# Caenorhabditis elegans snt-1, Synaptotagmin-1

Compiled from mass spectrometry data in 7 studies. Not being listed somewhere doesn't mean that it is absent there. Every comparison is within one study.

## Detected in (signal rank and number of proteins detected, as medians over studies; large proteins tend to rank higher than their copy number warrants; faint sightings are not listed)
- L4 larva: rank 2800 of 6000 (1 study)
- whole body: rank 3100 of 5000 (2 studies, 2900 to 3400)
- young adult: rank 3200 of 5200 (2 studies, 2700 to 3700)
- whole animal: rank 3600 of 6000 (1 study)

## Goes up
- whole adult C. elegans worms | daf-2(e1370) vs wild type, both at day 15 of adulthood | quantified only in daf-2 day 15 (n=4)

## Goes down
- soluble fraction of lysate from non-synchronized hsp-17 deletion Caenorhabditis elegans heated at 37 °C | added Sip1 vs no added chaperone | 1.7× (n=4)
- whole adult C. elegans worms | day 15 vs day 1 of adulthood, wild type | quantified only in WT day 1 (n=4)

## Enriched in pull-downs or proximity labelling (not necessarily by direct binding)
- streptavidin pull-downs of biotinylated proteins from whole L4/young adult Caenorhabditis elegans MP3 strain | SUTU-7::TurboID pull-down vs SEC-61.B TurboID control | 2.7× (n=3)
- streptavidin pull-downs of biotinylated proteins from whole L4/young adult Caenorhabditis elegans MP3 strain | SUTU-7::TurboID pull-down in maco-1 mutant vs SEC-61.B TurboID control | 3.7× (n=3)